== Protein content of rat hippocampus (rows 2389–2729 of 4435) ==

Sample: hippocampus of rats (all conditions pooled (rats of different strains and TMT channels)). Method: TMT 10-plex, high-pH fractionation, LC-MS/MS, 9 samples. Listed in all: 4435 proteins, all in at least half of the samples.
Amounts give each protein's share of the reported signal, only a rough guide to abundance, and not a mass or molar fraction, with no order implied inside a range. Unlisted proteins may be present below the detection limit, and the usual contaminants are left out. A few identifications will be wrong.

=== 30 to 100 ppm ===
gene	name
Aamp	Angio-associated, migratory cell protein
Abhd12	Lysophosphatidylserine lipase ABHD12
Acyp1	Acylphosphatase
Adam11	ADAM metallopeptidase domain 11
Adcy2	Adenylate cyclase type 2
Adgrl1	Adhesion G protein-coupled receptor L1
Afm	Afamin
Agfg1	Arf-GAP domain and FG repeat-containing protein 1
Aifm3	Apoptosis-inducing factor 3
Akt3	RAC-gamma serine/threonine-protein kinase
Alyref	Aly/REF export factor
Anxa2	Annexin A2
Arl6	ADP-ribosylation factor-like protein 6
Armc1	Armadillo repeat-containing protein 1
Armc6	Armadillo repeat containing 6
Arpc3	Actin-related protein 2/3 complex subunit 3
Atg2b	Autophagy related 2B
Bclaf1	BCL2-associated transcription factor 1, isoform CRA_a
Bles03	UPF0696 protein C11orf68 homolog
Bub3	BUB3 mitotic checkpoint protein
Capg	Macrophage-capping protein
Cat	Catalase
Cbx5	Cbx5 protein
Cdk14	Cyclin-dependent kinase 14
Cert1	Ceramide transfer protein
Chchd4	Mitochondrial intermembrane space import and assembly protein 40
Chkb	Choline/ethanolamine kinase
Chmp2b	Charged multivesicular body protein 2B
Clec16a	C-type lectin domain containing 16A
Clpb	Mitochondrial disaggregase
Cmtm4	CKLF-like MARVEL transmembrane domain containing 4
Cnr1	Cannabinoid receptor 1
Col4a2	Collagen type IV alpha 2 chain
Copg2	Coatomer subunit gamma-2
Crabp1	Cellular retinoic acid-binding protein 1
Cryab	Alpha-crystallin B chain
Ctps2	CTP synthase 2
Cyb5r1	NADH-cytochrome b5 reductase 1
Ddx42	ATP-dependent RNA helicase DDX42
Dgka	Diacylglycerol kinase alpha
Dhx15	RNA helicase
Diablo	Diablo IAP-binding mitochondrial protein
Dip2a	Disco-interacting protein 2 homolog A
Dnm2	Dynamin-2
Eci2	Enoyl-CoA delta isomerase 2
Eif3g	Eukaryotic translation initiation factor 3 subunit G
Elfn2	Extracellular leucine-rich repeat and fibronectin type III domain containing 2
Emc1	ER membrane protein complex subunit 1
Emc2	ER membrane protein complex subunit 2
Ethe1	
Fam91a1	Fam91a1 protein
Fhl1	Four and a half LIM domains protein 1
Fkbp8	Peptidyl-prolyl cis-trans isomerase FKBP8
Flii	Protein flightless-1 homolog
Gabrg2	Gamma-aminobutyric acid receptor subunit gamma-2
Gfpt1	Glutamine--fructose-6-phosphate aminotransferase [isomerizing] 1
Gm2a	GM2 ganglioside activator
Gnb4	Guanine nucleotide-binding protein subunit beta-4
Gpc4	Glypican 4
Grpel1	GrpE protein homolog 1, mitochondrial
Gsr	Glutathione reductase
Gstm4	Glutathione S-transferase Mu 4
Gstm6	
Hbb-b1	Globin a1
Hdhd3	
Hexb	Beta-hexosaminidase subunit beta
Hnrnpab	Heterogeneous nuclear ribonucleoprotein A/B
Hnrnpf	Heterogeneous nuclear ribonucleoprotein F
Hnrnpul1	Heterogeneous nuclear ribonucleoprotein U-like 1
Hsdl1	Inactive hydroxysteroid dehydrogenase-like protein 1
Hspa13	Heat shock 70 kDa protein 13
Iars1	Isoleucine--tRNA ligase, cytoplasmic
Inpp5j	Phosphatidylinositol 4,5-bisphosphate 5-phosphatase A
Iscu	Iron-sulfur cluster assembly enzyme ISCU
Kif3c	Kinesin-like protein KIF3C
Kif5a	Kinesin heavy chain isoform 5A
Lactb2	Endoribonuclease LACTB2
Lama4	Laminin subunit alpha-4
Lman1	Lectin, mannose-binding, 1
Lman2	Lman2 protein
Luzp1	Leucine zipper protein 1
Lxn	Latexin
Map9	Microtubule-associated protein 9
Mapk3	Mitogen-activated protein kinase 3
Mark3	MAP/microtubule affinity-regulating kinase 3
Mblac2	Acyl-coenzyme A thioesterase MBLAC2
Mmab	Metabolism of cobalamin associated B
Mob2	MOB kinase activator 2
Mrps18b	Small ribosomal subunit protein mS40
Mtmr6	Phosphatidylinositol-3,5-bisphosphate 3-phosphatase MTMR6
Mycbp2	
Myo1b	Unconventional myosin-Ib
Ndufaf5	Arginine-hydroxylase NDUFAF5, mitochondrial
Ngef	Ephexin-1
Nipsnap3b	Nipsnap homolog 3A (C. elegans)
Nop58	Nucleolar protein 58
Nrn1	Neuritin
Nrp1	Neuropilin-1
Nt5c2	Cytosolic purine 5'-nucleotidase
Osbp2	Oxysterol-binding protein
Pacsin3	Protein kinase C and casein kinase substrate in neurons 3
Paics	Bifunctional phosphoribosylaminoimidazole carboxylase/phosphoribosylaminoimidazole succinocarboxamide synthetase
Pam	Peptidylglycine alpha-amidating monooxygenase
Pex11b	Peroxisomal biogenesis factor 11 beta
Pex14	Peroxisomal membrane protein PEX14
Pgm2	Phosphoglucomutase 2
Phospho1	Phosphoethanolamine/phosphocholine phosphatase 1
Pnkd	PNKD metallo-beta-lactamase domain containing
Pnma8b	PNMA family member 8B
Ppa2	inorganic diphosphatase
Ppat	Amidophosphoribosyltransferase
Prkcd	Protein kinase C delta type
Prrt1	Proline-rich transmembrane protein 1
Prrt2	Proline-rich transmembrane protein 2
Psmb9	Proteasome subunit beta type-9
Psmc6	26S proteasome regulatory subunit 10B
Psmd8	26S proteasome non-ATPase regulatory subunit 8
Ptbp1	Polypyrimidine tract-binding protein 1
Ptn	Pleiotrophin
Ptprf	Receptor-type tyrosine-protein phosphatase F
Puf60	Poly(U)-binding-splicing factor PUF60
Pycr2	Pyrroline-5-carboxylate reductase 2
Rab13	Ras-related protein Rab-13
Rab4b	Ras-related protein Rab-4B
Reep1	Receptor expression-enhancing protein
Rgs6	Regulator of G-protein signaling 6
Rhot1	Mitochondrial Rho GTPase
Rps26	Small ribosomal subunit protein eS26
Rtca	RNA 3'-terminal phosphate cyclase
S100a4	Protein S100-A4
Scn2b	Sodium channel regulatory subunit beta-2
Sec11a	Signal peptidase complex catalytic subunit SEC11A
Sel1l	Protein sel-1 homolog 1
Shtn1	Shootin-1
Sirt3	NAD-dependent protein deacetylase
Slc25a51	Mitochondrial nicotinamide adenine dinucleotide transporter SLC25A51
Slc7a11	
Smcr8	SMCR8-C9orf72 complex subunit
Sncg	Gamma-synuclein
Stk39	STE20/SPS1-related proline-alanine-rich protein kinase
Sugp1	SURP and G-patch domain-containing protein 1
Syt17	Synaptotagmin-17
Taok2	Serine/threonine-protein kinase TAO2
Tatdn1	Deoxyribonuclease TATDN1
Tbc1d13	TBC1 domain family member 13
Tceal3	
Tfg	TRK-fused gene protein
Tmcc2	Transmembrane and coiled-coil domain family 2
Tmem132b	
Tmx3	Protein disulfide-isomerase TMX3
Tnpo3	Transportin 3
Tppp3	Tubulin polymerization-promoting protein family member 3
Trappc10	Trafficking protein particle complex subunit 10
Trim32	E3 ubiquitin-protein ligase TRIM32
Trmt10c	tRNA methyltransferase 10 homolog C
Tsnax	Translin-associated protein X
Tspan7	
Ttc19	Tetratricopeptide repeat protein 19, mitochondrial
Ube2d3/Ube2d2	Ubiquitin-conjugating enzyme E2 D3
Ube2z	Ubiquitin-conjugating enzyme E2 Z
Ubqln2	Ubiquilin 2
Uchl5	Ubiquitin carboxyl-terminal hydrolase
Ufl1	E3 UFM1-protein ligase 1
Usp10	Ubiquitin carboxyl-terminal hydrolase 10
Usp46	Ubiquitin carboxyl-terminal hydrolase 46
Vac14	Protein VAC14 homolog
Vamp1	Vesicle-associated membrane protein 1
Vps35l	VPS35 endosomal protein-sorting factor-like
Wbp11	WW domain-binding protein 11
Wdr26	WD repeat-containing protein 26
Wdr91	WD repeat-containing protein 91
Znrd2	Zinc ribbon domain containing 2

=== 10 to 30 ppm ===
gene name	protein
A0A0G2JVG3	Pyruvate kinase
A0A0G2KAL9	
Aamdc	Mth938 domain-containing protein
Abcb7	Iron-sulfur clusters transporter ABCB7, mitochondrial
Acan	Aggrecan core protein
Akap1	A-kinase anchor protein 1, mitochondrial
Akap7	A-kinase anchor protein 7 isoforms delta and gamma
Ankrd13d	Ankyrin repeat domain 13D
Ano10	Anoctamin
Apoo	MICOS complex subunit
Apool	MICOS complex subunit
Arhgap29	Rho GTPase-activating protein 29
Arl6ip5	PRA1 family protein 3
Atg7	Ubiquitin-like modifier-activating enzyme ATG7
Atp9a	Phospholipid-transporting ATPase
Atrn	Attractin
Birc6	Baculoviral IAP repeat-containing 6
Borcs6	BLOC-1-related complex subunit 6
Bphl	Biphenyl hydrolase-like (Serine hydrolase)
Brinp1	BMP/retinoic acid-inducible neural-specific protein 1
Ca4	Carbonic anhydrase 4
Cars2	Probable cysteine--tRNA ligase, mitochondrial
Ccdc51	Mitochondrial potassium channel
Ciapin1	Anamorsin
Cnpy2	Canopy FGF signaling regulator 2
Cog7	Conserved oligomeric Golgi complex subunit 7
Coq5	2-methoxy-6-polyprenyl-1,4-benzoquinol methylase, mitochondrial
Coq8b	Atypical kinase COQ8B, mitochondrial
Cpt1c	Palmitoyl thioesterase CPT1C
Cryz	Quinone oxidoreductase
Csnk2b	Casein kinase II subunit beta
Cyb5r3	NADH-cytochrome b5 reductase 3
Ddx23	RNA helicase
Dkc1	H/ACA ribonucleoprotein complex subunit DKC1
Dnajb11	DnaJ homolog subfamily B member 11
Dock1	
Dock11	Dedicator of cytokinesis 11
Efl1	Elongation factor-like GTPase 1
Elp2	Elongator complex protein 2
Endod1	Endonuclease domain containing 1
Ephb2	receptor protein-tyrosine kinase
Erlec1	Endoplasmic reticulum lectin
Evi5l	Ecotropic viral integration site 5-like
Exoc1	Exocyst complex component 1
Exog	Nuclease EXOG, mitochondrial
Faf2	FAS-associated factor 2
Fam168a	Family with sequence similarity 168, member A
Fgfr1	Fibroblast growth factor receptor 1
Fhit	Bis(5'-adenosyl)-triphosphatase
Flnc	Filamin-C
Frrs1l	DOMON domain-containing protein FRRS1L
Gcc2	GRIP and coiled-coil domain-containing protein 2
Gjc3	Gap junction protein
Glyctk	Glycerate kinase
Gnpda1	
Gnpda2	Glucosamine-6-phosphate deaminase 2
Golga3	Golgin A3
Golgb1	Golgin B1
Gstt2	Glutathione S-transferase theta-2
Habp4	Intracellular hyaluronan-binding protein 4
Hcn1	Potassium/sodium hyperpolarization-activated cyclic nucleotide-gated channel 1
Hint3	Adenosine 5'-monophosphoramidase HINT3
Inpp5f	Inositol polyphosphate-5-phosphatase F
Isca2	Iron-sulfur cluster assembly 2
Jakmip2	Janus kinase and microtubule interacting protein 2
Kcnj6	G protein-activated inward rectifier potassium channel 2
Kidins220	Kinase D-interacting substrate of 220 kDa
Ksr1	non-specific serine/threonine protein kinase
Kyat1	Kynurenine--oxoglutarate transaminase 1
Lmbrd2	LMBR1 domain containing 2
LOC681355	
Lysmd1	LysM and putative peptidoglycan-binding domain-containing protein 1
Macrod1	ADP-ribose glycohydrolase MACROD1
Map2k2	Dual specificity mitogen-activated protein kinase kinase 2
Map2k7	Dual specificity mitogen-activated protein kinase kinase 7
Marchf5	E3 ubiquitin-protein ligase MARCHF5
Mast1	Microtubule-associated serine/threonine-protein kinase 1
Mcrip1	Mapk-regulated corepressor-interacting protein 1
Mdk	Midkine
Mfsd4a	Major facilitator superfamily domain-containing protein 4A
Mlec	Malectin
Mpdz	Multiple PDZ domain protein
Mrps35	Mitochondrial ribosomal protein S35
Mrps36	
Mrps6	Small ribosomal subunit protein bS6m
Mta2	Metastasis-associated gene family, member 2
Mtx3	
Myadm	Myeloid-associated differentiation marker
Naga	Alpha-N-acetylgalactosaminidase
Ndrg1	Protein NDRG1
Ndufaf2	NADH:ubiquinone oxidoreductase complex assembly factor 2
Nid2	Nidogen-2
Nsmf	NMDA receptor synaptonuclear signaling and neuronal migration factor
Numa1	Nuclear mitotic apparatus protein 1
Osbpl2	Oxysterol-binding protein
Pak5	Serine/threonine-protein kinase PAK 5
Pde1a	Phosphodiesterase
Pdlim4	PDZ and LIM domain protein 4
Pelo	Protein pelota homolog
Phaf1	Phagosome assembly factor 1
Pithd1	
Plcl2	Phosphoinositide phospholipase C
Plxna2	Plexin-A2
Pmm1	Phosphomannomutase
Ppp1r16b	Protein phosphatase 1 regulatory inhibitor subunit 16B
Ppp6c	Serine/threonine-protein phosphatase 6 catalytic subunit
Ppp6r3	Protein phosphatase 6, regulatory subunit 3
Pptc7	Protein phosphatase
Prdx4	Peroxiredoxin-4
Psma2	Proteasome subunit alpha type-2
Pten	Phosphatidylinositol 3,4,5-trisphosphate 3-phosphatase and dual-specificity protein phosphatase PTEN
Ptp4a2	Protein tyrosine phosphatase type IVA 2
Q642A4	UPF0598 protein C8orf82 homolog
Rab30	RAB30, member RAS onco family
Rae1	mRNA export factor
Ralgapb	Ral GTPase-activating protein subunit beta
Rasal2	RAS protein activator like 2
Rdh14	Retinol dehydrogenase 14
Rexo2	Oligoribonuclease, mitochondrial
Rnf141	RING finger protein 141
Rpl37a	Large ribosomal subunit protein eL43
Rps15	Small ribosomal subunit protein uS19
Rps23	Small ribosomal subunit protein uS12
Rragc	Ras-related GTP-binding protein
Sarnp	SAP domain-containing ribonucleoprotein
Sema4a	Semaphorin-4A
Sez6l	Seizure 6-like protein
Sf1	Splicing factor 1
Sf3b1	Splicing factor 3B subunit 1
Sgsm1	Small G protein signaling modulator 1
Sh2b1	SH2B adapter protein 1
Slc1a3	Excitatory amino acid transporter 1
Sncb	Beta-synuclein
Snrnp40	U5 small nuclear ribonucleoprotein 40 kDa protein
Snx7	RCG28719
Spast	Spastin
Spire1	Spire-type actin nucleation factor 1
Spta1	Spectrin alpha chain, erythrocytic 1
Srpra	Signal recognition particle receptor subunit alpha
Srrm2	Serine/arginine repetitive matrix 2
Ssbp1	Single-stranded DNA-binding protein, mitochondrial
Stau1	Double-stranded RNA-binding protein Staufen homolog 1
Stmn3	Stathmin-3
Stxbp3	Syntaxin binding protein 3
Suox	Sulfite oxidase, mitochondrial
Supv3l1	ATP-dependent RNA helicase SUPV3L1, mitochondrial
Syvn1	RING-type E3 ubiquitin transferase
Tbcc	Tubulin folding cofactor C
Thsd7a	Thrombospondin type-1 domain-containing protein 7A
Thumpd1	THUMP domain containing 1
Timm22	Mitochondrial import inner membrane translocase subunit Tim22
Tm9sf2	Transmembrane 9 superfamily member 2
Tmed9	Transmembrane emp24 domain-containing protein 9
Tmpo	Lamina-associated polypeptide 2, isoform beta
Tp53i11	Tumor protein p53-inducible protein 11
Trappc14	Trafficking protein particle complex subunit 14
Trappc3	Trafficking protein particle complex subunit 3
Trappc6b	Trafficking protein particle complex subunit 6B
Tsc2	Tuberin
Tsg101	Tumor susceptibility gene 101 protein
Txndc17	Thioredoxin domain-containing protein 17
Txnl4a	Thioredoxin-like protein
Ube4a	Ubiquitin conjugation factor E4 A
Vps13a	Vacuolar protein sorting 13 homolog A
Vti1a	Vesicle transport through interaction with t-SNAREs homolog 1A
Washc2	WASH complex subunit 2
Yars2	Tyrosine--tRNA ligase, mitochondrial
Zfand2b	AN1-type zinc finger protein 2B
Zyx	Zyxin